Title: Homo sapiens MENT – Protein MENT

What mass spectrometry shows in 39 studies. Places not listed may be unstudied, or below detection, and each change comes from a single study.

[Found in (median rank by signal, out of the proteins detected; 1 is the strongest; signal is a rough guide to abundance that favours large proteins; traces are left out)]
- sperm: rank 120 of 2600 (9 studies, middle half 30 to 240)
- semen: rank 310 of 1300 (2 studies, 240 to 380)
- blood plasma: rank 320 of 600 (12 studies, middle half 270 to 420)
- blood serum: rank 270 of 420 (4 studies, 220 to 340)
- seminal plasma: rank 410 of 780 (1 study)
- cerebrospinal fluid: rank 740 of 1200 (2 studies, 710 to 780)
- urine: rank 1100 of 2500 (2 studies, 910 to 1300)
- testis: rank 1300 of 2000 (1 study)

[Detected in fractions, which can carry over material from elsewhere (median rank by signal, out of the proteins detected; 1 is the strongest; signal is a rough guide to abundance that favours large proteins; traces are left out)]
- blood serum, depleted of abundant proteins: rank 240 of 980 (2 studies, 210 to 270)
- blood plasma, extracellular vesicles: rank 360 of 1700 (2 studies, 170 to 550)
- blood plasma, depleted of abundant proteins: rank 480 of 1600 (3 studies, 96 to 610)

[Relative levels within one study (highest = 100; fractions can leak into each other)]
- NCI-H1437 cells culture medium 100, NCI-H1975 cells culture medium 15, NCI-H23 cells culture medium 7

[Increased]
- term vs second trimester gestation [extracellular vesicles isolated from human amniotic fluid]: quantified only in Term (n=6)
- MMP15 siRNA vs control siRNA [conditioned medium of human MIA PaCa-2 cells]: 1.5-fold (n=3)

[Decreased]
- COVID-19 patients vs healthy controls [high-abundance-protein-depleted serum from adult humans]: 1.4-fold (n=7)